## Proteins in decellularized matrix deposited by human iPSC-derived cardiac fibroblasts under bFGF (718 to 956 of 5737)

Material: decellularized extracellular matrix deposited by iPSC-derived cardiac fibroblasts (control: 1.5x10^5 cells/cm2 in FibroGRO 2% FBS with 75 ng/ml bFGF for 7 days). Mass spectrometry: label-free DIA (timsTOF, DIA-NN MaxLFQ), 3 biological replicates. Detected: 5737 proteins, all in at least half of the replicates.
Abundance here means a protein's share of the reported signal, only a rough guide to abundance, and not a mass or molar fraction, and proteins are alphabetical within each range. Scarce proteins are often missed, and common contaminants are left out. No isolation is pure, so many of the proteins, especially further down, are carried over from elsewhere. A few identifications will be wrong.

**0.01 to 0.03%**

| gene | name | known location |
| --- | --- | --- |
| ACAA1 | 3-ketoacyl-CoA thiolase, peroxisomal | peroxisome |
| ACAA2 | 3-ketoacyl-CoA thiolase, mitochondrial | mitochondrion |
| ACADVL | Very long-chain specific acyl-CoA dehydrogenase, mitochondrial | mitochondrion |
| ACOX1 | Peroxisomal acyl-coenzyme A oxidase 1 | peroxisome |
| ACTR1A | Alpha-centractin | cytoplasm and cytoskeleton |
| ADAMTSL4 | ADAMTS-like protein 4 | secreted and extracellular space |
| ADAR | Double-stranded RNA-specific adenosine deaminase | cytoplasm and nucleus |
| AHNAK2 | Protein AHNAK2 | nucleus |
| AIFM1 | Apoptosis-inducing factor 1, mitochondrial | mitochondrion and cytoplasm |
| AIMP2 | Aminoacyl tRNA synthase complex-interacting multifunctional protein 2 | cytoplasm and cytosol |
| AP2A2 | AP-2 complex subunit alpha-2 | cell membrane and membrane |
| AP2B1 | AP-2 complex subunit beta | cell membrane and membrane |
| ARF6 | ADP-ribosylation factor 6 | cytoplasm and cytosol |
| ATAD1 | Outer mitochondrial transmembrane helix translocase | mitochondrion and peroxisome |
| ATAD3B/ATAD3A | ATPase family AAA domain-containing protein 3B | mitochondrion |
| ATP6V0A1 | V-type proton ATPase 116 kDa subunit a 1 | cytoplasmic vesicle and clathrin-coated vesicle membrane |
| ATP6V1B2 | V-type proton ATPase subunit B, brain isoform | apical cell membrane and melanosome |
| ATP6V1E1 | V-type proton ATPase subunit E 1 | apical cell membrane and cytoplasmic vesicle |
| ATP6V1G1 | V-type proton ATPase subunit G 1 | apical cell membrane |
| BAG2 | BAG family molecular chaperone regulator 2 |  |
| BAZ1B | Tyrosine-protein kinase BAZ1B | nucleus |
| C1QBP | Complement component 1 Q subcomponent-binding protein, mitochondrial | mitochondrion and nucleus |
| C3 | Complement C3 | secreted and cell surface |
| CACYBP | Calcyclin-binding protein | nucleus and cytoplasm |
| CAD | Multifunctional protein CAD | cytoplasm and nucleus |
| CAMK2D | Calcium/calmodulin-dependent protein kinase type II subunit delta | cell membrane and sarcolemma |
| CAV2 | Caveolin-2 | nucleus and cytoplasm |
| CCDC22 | Coiled-coil domain-containing protein 22 | endosome and cytoplasm |
| CD63 | CD63 antigen | cell membrane and lysosome |
| CHLSN | Protein cholesin | secreted |
| CHTOP | Chromatin target of PRMT1 protein | nucleus and nucleolus |
| CIRBP | Cold-inducible RNA-binding protein | nucleus and nucleoplasm |
| CLIC1 | Chloride intracellular channel protein 1 | nucleus and cytoplasm |
| COL16A1 | Collagen alpha-1(XVI) chain | secreted and extracellular space |
| COL3A1 | Collagen alpha-1(III) chain | secreted and extracellular space |
| COPB1 | Coatomer subunit beta | cytoplasm and Golgi |
| COPB2 | Coatomer subunit beta' | cytoplasm and cytosol |
| CORO2B | Coronin-2B | cytoplasm and cytoskeleton |
| CRIP2 | Cysteine-rich protein 2 |  |
| CRYBG1 | Beta/gamma crystallin domain-containing protein 1 |  |
| CTNNA2/CTNNA1 | Catenin alpha-2 | cell membrane and cytoplasm |
| CTNNB1 | Catenin beta-1 | cytoplasm and nucleus |
| CTPS1 | CTP synthase 1 | cytoplasm and cytosol |
| CTTN | Src substrate cortactin | cytoplasm and cytoskeleton |
| CYCS | Cytochrome c | mitochondrion |
| DCTN2 | Dynactin subunit 2 | cytoplasm and cytoskeleton |
| DCTN6 | Dynactin subunit 6 | cytoplasm and cytoskeleton |
| DDX27 | Probable ATP-dependent RNA helicase DDX27 | nucleus and nucleolus |
| DDX39B | Spliceosome RNA helicase DDX39B | nucleus and cytoplasm |
| DECR1 | 2,4-dienoyl-CoA reductase [(3E)-enoyl-CoA-producing], mitochondrial | mitochondrion |
| DHX15 | ATP-dependent RNA helicase DHX15 | nucleus and nucleolus |
| DIMT1 | Dimethyladenosine transferase | nucleus and nucleoplasm |
| DNAJC11 | DnaJ homolog subfamily C member 11 | mitochondrion |
| DNM2 | Dynamin-2 | cytoplasm and cytoskeleton |
| DNTTIP2 | Deoxynucleotidyltransferase terminal-interacting protein 2 | nucleus and nucleolus |
| DPYSL2 | Dihydropyrimidinase-related protein 2 | cytoplasm and cytosol |
| DPYSL3 | Dihydropyrimidinase-related protein 3 | cytoplasm and cell projection |
| EBNA1BP2 | Probable rRNA-processing protein EBP2 | nucleus and nucleolus |
| ECM1 | Extracellular matrix protein 1 | secreted and extracellular space |
| EHD1 | EH domain-containing protein 1 | recycling endosome membrane and early endosome membrane |
| EHD4 | EH domain-containing protein 4 | early endosome membrane and recycling endosome membrane |
| EIF2AK2 | Interferon-induced, double-stranded RNA-activated protein kinase | cytoplasm and nucleus |
| EIF3E | Eukaryotic translation initiation factor 3 subunit E | cytoplasm and nucleus |
| EIF3F | Eukaryotic translation initiation factor 3 subunit F | cytoplasm |
| EIF3K | Eukaryotic translation initiation factor 3 subunit K | nucleus and cytoplasm |
| EIF4G2 | Eukaryotic translation initiation factor 4 gamma 2 |  |
| EIF5 | Eukaryotic translation initiation factor 5 | cytoplasm |
| EPHA2 | Ephrin type-A receptor 2 | cell membrane and cell projection |
| ERH | Enhancer of rudimentary homolog | nucleus |
| FAM162A | Protein FAM162A | mitochondrion |
| FARSA | Phenylalanine--tRNA ligase alpha subunit | cytoplasm |
| FBLL1/FBL | RNA 2'-O-methyltransferase FBLL1 | nucleus and nucleolus |
| FEN1 | Flap endonuclease 1 | nucleus and nucleolus |
| FKBP10 | Peptidyl-prolyl cis-trans isomerase FKBP10 | endoplasmic reticulum |
| FKBP11 | Peptidyl-prolyl cis-trans isomerase FKBP11 | membrane |
| FSCN1 | Fascin | cytoplasm and cytosol |
| FTL | Ferritin light chain | cytoplasmic vesicle and autophagosome |
| FTSJ3 | pre-rRNA 2'-O-ribose RNA methyltransferase FTSJ3 | nucleus and nucleolus |
| FUS | RNA-binding protein FUS | nucleus |
| G3BP1 | Ras GTPase-activating protein-binding protein 1 | cytoplasm and cytosol |
| GHITM | Growth hormone-inducible transmembrane protein | mitochondrion |
| GJA1 | Gap junction alpha-1 protein | cell membrane and cell junction |
| GPX4 | Phospholipid hydroperoxide glutathione peroxidase GPX4 | mitochondrion and cytoplasm |
| HACD3 | Very-long-chain (3R)-3-hydroxyacyl-CoA dehydratase 3 | endoplasmic reticulum |
| HARS1 | Histidine--tRNA ligase, cytoplasmic | cytoplasm |
| HHIP | Hedgehog-interacting protein | cell membrane and secreted |
| HIP1R | Huntingtin-interacting protein 1-related protein | cytoplasm and perinuclear region |
| HK1 | Hexokinase-1 | mitochondrion and cytoplasm |
| HLA-A | HLA class I histocompatibility antigen, A alpha chain | cell membrane and endoplasmic reticulum |
| HMGB3 | High mobility group protein B3 | nucleus and chromosome |
| HNRNPH2 | Heterogeneous nuclear ribonucleoprotein H2 | nucleus and nucleoplasm |
| HSD17B12 | Very-long-chain 3-oxoacyl-CoA reductase | endoplasmic reticulum |
| HSPA9 | Stress-70 protein, mitochondrial | mitochondrion and nucleus |
| IMPDH2 | Inosine-5'-monophosphate dehydrogenase 2 | cytoplasm and nucleus |
| IPO5 | Importin-5 | cytoplasm and nucleus |
| KARS1 | Lysine--tRNA ligase | cytoplasm and cytosol |
| KHDRBS3 | KH domain-containing, RNA-binding, signal transduction-associated protein 3 | nucleus |
| KIF13B | Kinesin-like protein KIF13B | cytoplasm and cytoskeleton |
| KPNA2 | Importin subunit alpha-1 | cytoplasm and nucleus |
| KRR1 | KRR1 small subunit processome component homolog | nucleus and nucleolus |
| KTN1 | Kinectin | endoplasmic reticulum |
| LAMA5 | Laminin subunit alpha-5 | secreted and extracellular space |
| LAMB1 | Laminin subunit beta-1 | secreted and extracellular space |
| LCP1/PLS3 | Plastin-2 | cytoplasm and cytoskeleton |
| LGALS8 | Galectin-8 | cytoplasmic vesicle and cytoplasm |
| LOXL1 | Lysyl oxidase homolog 1 | secreted and extracellular space |
| LPP | Lipoma-preferred partner | nucleus and cytoplasm |
| LRPPRC | Leucine-rich PPR motif-containing protein, mitochondrial | mitochondrion and nucleus |
| LUZP1 | Leucine zipper protein 1 | cytoplasm and cytoskeleton |
| MAK16 | Protein MAK16 homolog | nucleus and nucleolus |
| MAMDC2 | MAM domain-containing protein 2 | secreted and extracellular space |
| MAPK1 | Mitogen-activated protein kinase 1 | cytoplasm and cytoskeleton |
| MAPRE1 | Microtubule-associated protein RP/EB family member 1 | cytoplasm and cytoskeleton |
| MBOAT7 | Membrane-bound acylglycerophosphatidylinositol O-acyltransferase MBOAT7 | endoplasmic reticulum |
| MCTS1 | Malignant T-cell-amplified sequence 1 | cytoplasm |
| MCUR1 | Mitochondrial calcium uniporter regulator 1 | mitochondrion |
| MFGE8 | Lactadherin | membrane and secreted |
| MGST1 | Microsomal glutathione S-transferase 1 | endoplasmic reticulum and mitochondrion |
| MPHOSPH10 | U3 small nucleolar ribonucleoprotein protein MPP10 | nucleus and nucleolus |
| MRPL12 | Large ribosomal subunit protein bL12m | mitochondrion |
| MRPS7 | Small ribosomal subunit protein uS7m | mitochondrion |
| MTHFD1 | C-1-tetrahydrofolate synthase, cytoplasmic | cytoplasm |
| MYO5B/MYO5A | Unconventional myosin-Vb | cytoplasm |
| MYO6 | Unconventional myosin-VI | Golgi and nucleus |
| NAP1L1 | Nucleosome assembly protein 1-like 1 | nucleus and melanosome |
| NCLN | BOS complex subunit NCLN | endoplasmic reticulum |
| NDUFA8 | NADH dehydrogenase [ubiquinone] 1 alpha subcomplex subunit 8 | mitochondrion |
| NDUFB1 | NADH dehydrogenase [ubiquinone] 1 beta subcomplex subunit 1 | mitochondrion |
| NDUFB10 | NADH dehydrogenase [ubiquinone] 1 beta subcomplex subunit 10 | mitochondrion |
| NDUFB4 | NADH dehydrogenase [ubiquinone] 1 beta subcomplex subunit 4 | mitochondrion |
| NDUFS2 | NADH dehydrogenase [ubiquinone] iron-sulfur protein 2, mitochondrial | mitochondrion |
| NDUFS5 | NADH dehydrogenase [ubiquinone] iron-sulfur protein 5 | mitochondrion |
| NME1 | Nucleoside diphosphate kinase A | cytoplasm and nucleus |
| NOC3L | Nucleolar complex protein 3 homolog | nucleus and nucleolus |
| NOL6 | Nucleolar protein 6 | nucleus and nucleolus |
| NOMO1/NOMO2 | BOS complex subunit NOMO1 | endoplasmic reticulum |
| NRM | Nurim | nucleus |
| NUDT21 | Cleavage and polyadenylation specificity factor subunit 5 | nucleus and cytoplasm |
| NUP107 | Nuclear pore complex protein Nup107 | nucleus and nuclear pore complex |
| NUP133 | Nuclear pore complex protein Nup133 | nucleus and nuclear pore complex |
| NUP155 | Nuclear pore complex protein Nup155 | nucleus and nuclear pore complex |
| NUP205 | Nuclear pore complex protein Nup205 | nucleus and nuclear pore complex |
| NUP35 | Nucleoporin NUP35 | nucleus and nuclear pore complex |
| NUP54 | Nucleoporin p54 | nucleus and nuclear pore complex |
| NUP88 | Nuclear pore complex protein Nup88 | nucleus and nuclear pore complex |
| NUP98 | Nuclear pore complex protein Nup98-Nup96 | nucleus and nuclear pore complex |
| OCC1 | Overexpressed in colon carcinoma 1 protein |  |
| OLFML3 | Olfactomedin-like protein 3 | secreted |
| PABPC4 | Polyadenylate-binding protein 4 | cytoplasm |
| PAFAH1B1 | Platelet-activating factor acetylhydrolase IB subunit beta | cytoplasm and cytoskeleton |
| PAICS | Bifunctional phosphoribosylaminoimidazole carboxylase/phosphoribosylaminoimidazole succinocarboxamide synthetase |  |
| PDCD11 | Protein RRP5 homolog | nucleus and nucleolus |
| PDIA5 | Protein disulfide-isomerase A5 | endoplasmic reticulum |
| PEBP1 | Phosphatidylethanolamine-binding protein 1 | cytoplasm |
| PES1 | Pescadillo homolog | nucleus and nucleolus |
| PEX11B | Peroxisomal membrane protein 11B | peroxisome |
| PGD | 6-phosphogluconate dehydrogenase, decarboxylating | cytoplasm |
| PGLYRP2 | N-acetylmuramoyl-L-alanine amidase | secreted and membrane |
| PGRMC2 | Membrane-associated progesterone receptor component 2 | membrane and nucleus |
| POLDIP3 | Polymerase delta-interacting protein 3 | nucleus and cytoplasm |
| PPIE | Peptidyl-prolyl cis-trans isomerase E | nucleus |
| PPP2CB/PPP2CA | Serine/threonine-protein phosphatase 2A catalytic subunit beta isoform | cytoplasm and nucleus |
| PPWD1 | Peptidylprolyl isomerase domain and WD repeat-containing protein 1 | nucleus |
| PRAF2 | PRA1 family protein 2 | endosome membrane |
| PRDX5 | Peroxiredoxin-5, mitochondrial | mitochondrion and cytoplasm |
| PRKCSH | Glucosidase 2 subunit beta | endoplasmic reticulum |
| PRMT1 | Protein arginine N-methyltransferase 1 | nucleus and nucleoplasm |
| PRPF8 | Pre-mRNA-processing-splicing factor 8 | nucleus |
| PSIP1 | PC4 and SFRS1-interacting protein | nucleus |
| PSMA6 | Proteasome subunit alpha type-6 | cytoplasm and nucleus |
| PSMB2 | Proteasome subunit beta type-2 | cytoplasm and nucleus |
| PSMC1 | 26S proteasome regulatory subunit 4 | cytoplasm and nucleus |
| PSMC2 | 26S proteasome regulatory subunit 7 | cytoplasm |
| PSMC6 | 26S proteasome regulatory subunit 10B | cytoplasm and nucleus |
| PSMD7 | 26S proteasome non-ATPase regulatory subunit 7 |  |
| PSPC1 | Paraspeckle component 1 | nucleus and nucleolus |
| PYCR1 | Pyrroline-5-carboxylate reductase 1, mitochondrial | mitochondrion |
| RAB13 | Ras-related protein Rab-13 | cell membrane and cytoplasmic vesicle membrane |
| RAB21 | Ras-related protein Rab-21 | endoplasmic reticulum and Golgi |
| RAB5C | Ras-related protein Rab-5C | cell membrane and early endosome membrane |
| RAE1 | mRNA export factor RAE1 | cytoplasm and nucleus |
| RBM8A | RNA-binding protein 8A | nucleus and cytoplasm |
| RHOC/RHOA | Rho-related GTP-binding protein RhoC | cell membrane and cleavage furrow |
| RMDN3 | Regulator of microtubule dynamics protein 3 | mitochondrion and cytoplasm |
| RNPS1 | RNA-binding protein with serine-rich domain 1 | nucleus and cytoplasm |
| RPL22L1 | Ribosomal protein eL22-like |  |
| RRP12 | RRP12-like protein | nucleus and nucleolus |
| RRS1 | Ribosome biogenesis regulatory protein homolog | nucleus and nucleolus |
| SAFB | Scaffold attachment factor B1 | nucleus |
| SBDS | Ribosome maturation protein SBDS | cytoplasm and nucleus |
| SCD | Stearoyl-CoA desaturase | endoplasmic reticulum |
| SEC11A | Signal peptidase complex catalytic subunit SEC11A | endoplasmic reticulum |
| SEC24C | Protein transport protein Sec24C | cytoplasmic vesicle and copii-coated vesicle membrane |
| SERPING1 | Plasma protease C1 inhibitor | secreted |
| SF3A3 | Splicing factor 3A subunit 3 | nucleus |
| SF3B6 | Splicing factor 3B subunit 6 | nucleus |
| SFXN1 | Sideroflexin-1 | mitochondrion |
| SH3KBP1 | SH3 domain-containing kinase-binding protein 1 | cytoplasm and cytoskeleton |
| SH3PXD2B | SH3 and PX domain-containing protein 2B | cytoplasm and cell projection |
| SLC16A3 | Monocarboxylate transporter 4 | cell membrane and basolateral cell membrane |
| SLC3A2 | Amino acid transporter heavy chain SLC3A2 | apical cell membrane and cell membrane |
| SMC1A | Structural maintenance of chromosomes protein 1A | nucleus and chromosome |
| SNRNP40 | U5 small nuclear ribonucleoprotein 40 kDa protein | nucleus |
| SNRPA1 | U2 small nuclear ribonucleoprotein A' | nucleus |
| SNRPD2 | Small nuclear ribonucleoprotein Sm D2 | cytoplasm and cytosol |
| SNRPF | Small nuclear ribonucleoprotein F | cytoplasm and cytosol |
| SNW1 | SNW domain-containing protein 1 | nucleus |
| SNX9 | Sorting nexin-9 | cytoplasmic vesicle membrane and cell membrane |
| SOAT1 | Sterol O-acyltransferase 1 | endoplasmic reticulum |
| SRRM2 | Serine/arginine repetitive matrix protein 2 | nucleus |
| SRSF3 | Serine/arginine-rich splicing factor 3 | nucleus and cytoplasm |
| SSBP1 | Single-stranded DNA-binding protein, mitochondrial | mitochondrion |
| STAU1 | Double-stranded RNA-binding protein Staufen homolog 1 | cytoplasm and rough endoplasmic reticulum |
| STIP1 | Stress-induced-phosphoprotein 1 | cytoplasm and nucleus |
| STOM | Stomatin | cell membrane and cytoplasm |
| SUN1 | SUN domain-containing protein 1 | nucleus |
| SUN2 | SUN domain-containing protein 2 | nucleus and endosome membrane |
| TCEA1 | Transcription elongation factor A protein 1 | nucleus |
| TCERG1 | Transcription elongation regulator 1 | nucleus |
| TECR | Very-long-chain enoyl-CoA reductase | endoplasmic reticulum |
| TFAM | Transcription factor A, mitochondrial | mitochondrion |
| THY1 | Thy-1 membrane glycoprotein | cell membrane |
| TIMM44 | Mitochondrial import inner membrane translocase subunit TIM44 | mitochondrion |
| TMEM33 | Transmembrane protein 33 | endoplasmic reticulum and melanosome |
| TOMM20 | Mitochondrial import receptor subunit TOM20 homolog | mitochondrion |
| TOMM70 | Mitochondrial import receptor subunit TOM70 | mitochondrion |
| TOR1AIP1 | Torsin-1A-interacting protein 1 | nucleus |
| TRIOBP | TRIO and F-actin-binding protein | nucleus and cytoplasm |
| TUBB3 | Tubulin beta-3 chain | cytoplasm and cytoskeleton |
| UGDH | UDP-glucose 6-dehydrogenase |  |
| UMPS | Uridine 5'-monophosphate synthase |  |
| UQCRQ | Cytochrome b-c1 complex subunit 8 | mitochondrion |
| UTP15 | U3 small nucleolar RNA-associated protein 15 homolog | nucleus and nucleolus |
| UTP18 | U3 small nucleolar RNA-associated protein 18 homolog | nucleus and nucleolus |
| UTP4 | U3 small nucleolar RNA-associated protein 4 homolog | nucleus and nucleolus |
| VPS26A | Vacuolar protein sorting-associated protein 26A | cytoplasm and endosome membrane |
| WDR1 | WD repeat-containing protein 1 | cytoplasm and cytoskeleton |
| WDR36 | WD repeat-containing protein 36 | nucleus and nucleolus |
| XRN2 | 5'-3' exoribonuclease 2 | nucleus and nucleolus |